# SEC1 (Protein transport protein SEC1) in Saccharomyces cerevisiae [P30619]

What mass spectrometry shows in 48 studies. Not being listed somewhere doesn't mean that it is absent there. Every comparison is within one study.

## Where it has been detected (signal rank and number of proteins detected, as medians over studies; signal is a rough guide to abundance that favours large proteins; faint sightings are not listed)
- cultured cells	#1700 of 3700 (43 studies, middle half 1400 to 2000)
- meiotic cells	#1600 of 2600 (1 study)

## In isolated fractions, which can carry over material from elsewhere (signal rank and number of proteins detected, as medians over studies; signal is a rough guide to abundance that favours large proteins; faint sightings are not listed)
- cultured cells, chromatin	#930 of 4300 (2 studies, 750 to 1100)
- cultured cells, crude membranes	#880 of 3500 (1 study)

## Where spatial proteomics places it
- cytosol	yeast cells

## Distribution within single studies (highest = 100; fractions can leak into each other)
- fractions of cultured cells: crude membranes 100, ER membranes, Rtn1 immunoisolation 92, carbonate-washed membranes 56, whole 56
- fractions of cultured cells: 6,000 g pellet 100, 78,000 g pellet 98, 3,000 g pellet 96, 12,000 g pellet 96, down to cytosol 9

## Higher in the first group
- mitochondria isolated from Saccharomyces cerevisiae YPH499 cells | 37 °C vs 23 °C in wild type | 1.9x (n=4)

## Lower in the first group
- clarified lysate of Saccharomyces cerevisiae BY4742 cells from log-phase culture | desiccated and rehydrated soluble fraction vs total lysate | 2x (n=3)

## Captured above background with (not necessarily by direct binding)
- cobalt-affinity pull-downs from UV-irradiated Saccharomyces cerevisiae W303 cells | His-Hsc82 pull-down vs untagged strain pull-down | 2.1x (n=3)

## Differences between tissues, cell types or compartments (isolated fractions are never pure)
- high-speed sedimentation fractions of cross-linked lysate of Saccharomyces cerevisiae cells expressing Myc-tagged Tpk3 | pellet vs supernatant fraction, unstressed | 9.5x higher (n=3)